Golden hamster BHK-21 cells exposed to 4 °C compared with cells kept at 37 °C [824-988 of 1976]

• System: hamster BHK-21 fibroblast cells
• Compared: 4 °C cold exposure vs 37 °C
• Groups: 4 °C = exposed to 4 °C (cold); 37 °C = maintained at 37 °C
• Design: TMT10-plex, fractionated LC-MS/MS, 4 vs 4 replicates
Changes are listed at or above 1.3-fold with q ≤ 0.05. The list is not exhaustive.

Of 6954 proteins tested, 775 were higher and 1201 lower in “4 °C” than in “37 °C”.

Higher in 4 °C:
• Ncoa7 – Nuclear receptor coactivator 7 isoform X2 | 1.4-fold
• Ube2r2 – Ubiquitin-conjugating enzyme E2 R2 | 1.4-fold
• Pcnp – PEST proteolytic signal-containing nuclear protein | 1.4-fold
• Snap29 – Synaptosomal-associated protein 29 | 1.4-fold
• Usp38 – ubiquitinyl hydrolase 1 | 1.4-fold
• Fadd – FAS-associated death domain protein | 1.4-fold
• Fam32a – Protein FAM32A | 1.4-fold
• LOC101841734 – Annexin | 1.4-fold
• Wwc3 – Protein WWC3 isoform X2 | 1.4-fold
• Timeless – Protein timeless homolog | 1.4-fold
• E2f4 – Transcription factor E2F4 | 1.4-fold
• Camk1 – Calcium/calmodulin-dependent protein kinase type 1 isoform X1 | 1.4-fold
• Dph6 – Diphthine--ammonia ligase | 1.4-fold
• Wasl – Neural Wiskott-Aldrich syndrome protein | 1.4-fold
• Prps1 – Ribose-phosphate pyrophosphokinase 1 | 1.4-fold
• Arf1 – ADP-ribosylation factor | 1.4-fold
• Atox1 – Copper transport protein ATOX1 | 1.4-fold
• Map6 – Microtubule-associated protein 6 | 1.4-fold
• Fam207a – Protein FAM207A | 1.4-fold
• Gramd1a – GRAM domain-containing protein 1A isoform X3 | 1.4-fold
• Nav3 – Neuron navigator 3 isoform X6 | 1.4-fold
• Mvk – Mevalonate kinase | 1.4-fold
• Habp4 – Intracellular hyaluronan-binding protein 4 | 1.4-fold
• Adrbk1 – G protein-coupled receptor kinase | 1.4-fold
• Hspbp1 – Hsp70-binding protein 1 | 1.4-fold
• LOC101831041 – La-related protein 1B isoform X1 | 1.4-fold
• LOC101832879 – Ankyrin repeat and KH domain-containing protein 1 isoform X5 | 1.4-fold
• Stard5 – StAR-related lipid transfer protein 5 isoform X2 | 1.4-fold
• LOC101823187 – PrdX deacylase domain-containing protein 1 | 1.4-fold
• Nfkbib – NF-kappa-B inhibitor beta | 1.4-fold
• Tulp3 – Tubby-like protein | 1.4-fold
• Gpat2 – Glycerol-3-phosphate acyltransferase 2 mitochondrial | 1.4-fold
• Chst12 – Carbohydrate sulfotransferase | 1.4-fold
• Cep170 – Centrosomal protein of 170 kDa isoform X3 | 1.4-fold
• Knl1 – Kinetochore scaffold 1 | 1.4-fold
• Bub1 – Mitotic checkpoint serine/threonine-protein kinase BUB1 | 1.4-fold
• Aprt – Adenine phosphoribosyltransferase | 1.4-fold
• Ppm1g – Protein phosphatase 1G | 1.4-fold
• Amph – Amphiphysin isoform X2 | 1.4-fold
• Cd2ap – CD2-associated protein | 1.4-fold
• Anapc16 – Anaphase-promoting complex subunit 16 | 1.4-fold
• Nudcd3 – NudC domain-containing protein 3 | 1.4-fold
• Sv2c – Synaptic vesicle glycoprotein 2C | 1.4-fold
• LOC101841832 – Calcium/calmodulin-dependent protein kinase type 1D | 1.4-fold
• Ca3 – Carbonic anhydrase | 1.4-fold
• Narf – Nuclear prelamin A recognition factor | 1.4-fold
• Rpap1 – RNA polymerase II-associated protein 1 | 1.4-fold
• Rbpms – RNA-binding protein with multiple splicing isoform X3 | 1.4-fold
• Trim11 – E3 ubiquitin-protein ligase TRIM11 isoform X3 | 1.4-fold
• Caprin1 – Caprin-1 isoform X1 | 1.4-fold
• Hgfac – Hepatocyte growth factor activator | 1.4-fold
• Tubb – Tubulin beta chain | 1.4-fold
• Cnbp – CCHC-type zinc finger nucleic acid binding protein | 1.4-fold
• Polr2m – DNA-directed RNA polymerase II subunit GRINL1A | 1.4-fold
• Ogfr – Opioid growth factor receptor isoform X2 | 1.4-fold
• Atf6b – Cyclic AMP-dependent transcription factor ATF-6 beta isoform X2 | 1.4-fold
• Psmd9 – 26S proteasome non-ATPase regulatory subunit 9 | 1.4-fold
• Ube2a – Ubiquitin-conjugating enzyme E2 A isoform X1 | 1.4-fold
• Tbcc – Tubulin-specific chaperone C | 1.4-fold
• Ptma – Prothymosin alpha | 1.4-fold
• Sra1 – Steroid receptor RNA activator 1 isoform X1 | 1.4-fold
• Xdh – Xanthine dehydrogenase/oxidase | 1.4-fold
• Nfkb2 – Nuclear factor NF-kappa-B p100 subunit isoform X2 | 1.4-fold
• Swi5 – DNA repair protein SWI5 homolog | 1.4-fold
• Gmfb – Glia maturation factor beta | 1.4-fold
• Acbd6 – Acyl-CoA-binding domain-containing protein 6 | 1.4-fold
• Rsrc2 – Arginine/serine-rich coiled-coil protein 2 | 1.4-fold
• Phf23 – PHD finger protein 23 isoform X1 | 1.4-fold
• Uap1 – UDP-N-acetylhexosamine pyrophosphorylase isoform X2 | 1.4-fold
• Tipin – TIMELESS-interacting protein | 1.4-fold
• Cyr61 – CCN family member 1 | 1.4-fold
• Ercc5 – DNA repair protein complementing XP-G cells | 1.4-fold
• Pin4 – Peptidyl-prolyl cis-trans isomerase | 1.4-fold
• Lztr1 – Leucine-zipper-like transcriptional regulator 1 | 1.4-fold
• Lrrc42 – Leucine-rich repeat-containing protein 42 | 1.4-fold
• Cbfb – Core-binding factor subunit beta isoform X1 | 1.4-fold
• Anks1a – Ankyrin repeat and SAM domain-containing protein 1A isoform X4 | 1.4-fold
• Ppm1m – Protein phosphatase 1M isoform X1 | 1.4-fold
• Cdk2 – Cyclin-dependent kinase 2 | 1.4-fold
• Ltbp2 – Latent-transforming growth factor beta-binding protein 2 isoform X3 | 1.4-fold
• Mat2a – S-adenosylmethionine synthase | 1.4-fold
• LOC101843123 – RING finger protein 214 | 1.4-fold
• Bcl2l1 – Bcl-2-like protein 1 | 1.4-fold

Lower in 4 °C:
• Lonp1 – Lon protease homolog mitochondrial | 1.5-fold
• Mical2 – F-actin monooxygenase | 1.5-fold
• Tspan31 – Tetraspanin-31 | 1.5-fold
• Vwa1 – von Willebrand factor A domain-containing protein 1 | 1.5-fold
• Lamp2 – Lysosome-associated membrane glycoprotein 2 isoform X3 | 1.5-fold
• Acadsb – Short/branched chain specific acyl-CoA dehydrogenase mitochondrial | 1.5-fold
• Stag1 – Cohesin subunit SA | 1.5-fold
• Gm2a – Ganglioside GM2 activator isoform X2 | 1.5-fold
• Usmg5 – ATP synthase membrane subunit K mitochondrial | 1.5-fold
• Pex16 – Peroxisomal membrane protein PEX16 | 1.5-fold
• LOC101844521 – Class II histocompatibility antigen M beta 1 chain | 1.5-fold
• LOC101833051 – Fumarylacetoacetate hydrolase domain-containing protein 2A | 1.5-fold
• Ptgfrn – Prostaglandin F2 receptor negative regulator | 1.5-fold
• Vezf1 – Vascular endothelial zinc finger 1 isoform X1 | 1.5-fold
• Vangl2 – Vang-like protein 2 | 1.5-fold
• Tlcd1 – Calfacilitin isoform X1 | 1.5-fold
• Cnpy4 – Protein canopy homolog 4 | 1.5-fold
• Mfsd10 – Major facilitator superfamily domain-containing protein 10 | 1.5-fold
• Spns1 – Protein spinster homolog 1 | 1.5-fold
• Sdha – Succinate dehydrogenase [ubiquinone] flavoprotein subunit mitochondrial | 1.5-fold
• Tmem173 – Stimulator of interferon genes protein | 1.5-fold
• Acbd4 – Acyl-CoA-binding domain-containing protein 4 isoform X2 | 1.5-fold
• Cdk5rap3 – CDK5 regulatory subunit-associated protein 3 | 1.5-fold
• Icmt – Protein-S-isoprenylcysteine O-methyltransferase | 1.5-fold
• Pdhx – Dihydrolipoamide acetyltransferase component of pyruvate dehydrogenase complex | 1.5-fold
• LOC101841355 – OX-2 membrane glycoprotein isoform X1 | 1.5-fold
• Lrpap1 – Alpha-2-macroglobulin receptor-associated protein isoform X1 | 1.5-fold
• LOC101839560 – Histone H1.5-like | 1.5-fold
• Hmox2 – heme oxygenase (biliverdin-producing) | 1.5-fold
• Prdx4 – thioredoxin-dependent peroxiredoxin | 1.5-fold
• Ghdc – GH3 domain-containing protein | 1.5-fold
• LOC106022850 – 2-hydroxyacyl-CoA lyase | 1.5-fold
• Echs1 – Enoyl-CoA hydratase mitochondrial | 1.5-fold
• Itgb5 – Integrin beta | 1.5-fold
• Gnas – Guanine nucleotide-binding protein G(s) subunit alpha | 1.5-fold
• Preb – Prolactin regulatory element-binding protein | 1.5-fold
• Agpat1 – 1-acyl-sn-glycerol-3-phosphate acyltransferase | 1.5-fold
• Emc1 – ER membrane protein complex subunit 1 | 1.5-fold
• Clpx – ATP-dependent Clp protease ATP-binding subunit clpX-like mitochondrial isoform X1 | 1.5-fold
• LOC110341366 – Cytochrome c oxidase subunit 6C | 1.5-fold
• P4ha2 – procollagen-proline 4-dioxygenase | 1.5-fold
• Cdh13 – Cadherin-13 isoform X1 | 1.5-fold
• Srprb – Signal recognition particle receptor subunit beta | 1.5-fold
• Hsd17b8 – Estradiol 17-beta-dehydrogenase 8 | 1.5-fold
• Hint2 – Histidine triad nucleotide-binding protein 2 mitochondrial | 1.5-fold
• LOC101824618 – NADH-cytochrome b5 reductase | 1.5-fold
• Smad3 – Mothers against decapentaplegic homolog | 1.5-fold
• Lman2l – VIP36-like protein isoform X1 | 1.5-fold
• LOC106022772 – Carnitine O-palmitoyltransferase 1 liver isoform | 1.5-fold
• Retreg3 – Protein FAM134C | 1.5-fold
• Ppib – Peptidyl-prolyl cis-trans isomerase | 1.5-fold
• Lgals3bp – Galectin-3-binding protein | 1.5-fold
• Tmem256 – Transmembrane protein 256 | 1.5-fold
• Mylpf – Fast skeletal myosin light chain 2 | 1.5-fold
• Sema3b – Semaphorin-3B | 1.5-fold
• Dhdds – Alkyl transferase | 1.5-fold
• Slc2a1 – Solute carrier family 2 facilitated glucose transporter member 1 | 1.5-fold
• Slc25a24 – Calcium-binding mitochondrial carrier protein SCaMC-1 | 1.5-fold
• Agtrap – Type-1 angiotensin II receptor-associated protein | 1.5-fold
• Atp5c1 – ATP synthase subunit gamma | 1.5-fold
• Ints14 – von Willebrand factor A domain-containing protein 9 isoform X2 | 1.5-fold
• Cd74 – HLA class II histocompatibility antigen gamma chain isoform X1 | 1.5-fold
• Acox3 – Acyl-coenzyme A oxidase | 1.5-fold
• Thnsl1 – Threonine synthase-like 1 | 1.5-fold
• Hsd17b10 – 3-hydroxyacyl-CoA dehydrogenase type-2 | 1.5-fold
• Atf6 – Cyclic AMP-dependent transcription factor ATF-6 alpha | 1.5-fold
• Ccnc – Cyclin-C | 1.5-fold
• Sucla2 – Succinate--CoA ligase | 1.5-fold
• Ndufs6 – NADH dehydrogenase [ubiquinone] iron-sulfur protein 6 mitochondrial | 1.5-fold
• Glud1 – Glutamate dehydrogenase 1 mitochondrial | 1.5-fold
• Clcn3 – Chloride channel protein | 1.5-fold
• Abcb10 – ATP-binding cassette sub-family B member 10 mitochondrial | 1.5-fold
• Ndufb9 – NADH dehydrogenase [ubiquinone] 1 beta subcomplex subunit 9 | 1.5-fold
• Tmem126b – Complex I assembly factor TMEM126B mitochondrial | 1.5-fold
• Tmem192 – Transmembrane protein 192 | 1.5-fold
• Spcs1 – Signal peptidase complex subunit 1 | 1.5-fold
• Acadl – Long-chain specific acyl-CoA dehydrogenase mitochondrial | 1.5-fold
• Atp5j – ATP synthase-coupling factor 6 mitochondrial | 1.5-fold
• Nudt6 – Nucleoside diphosphate-linked moiety X motif 6 | 1.5-fold
• Hspa9 – Stress-70 protein mitochondrial | 1.5-fold
• LOC101825519 – Cytochrome P450 4F6-like | 1.5-fold
• Scamp4 – Secretory carrier-associated membrane protein | 1.5-fold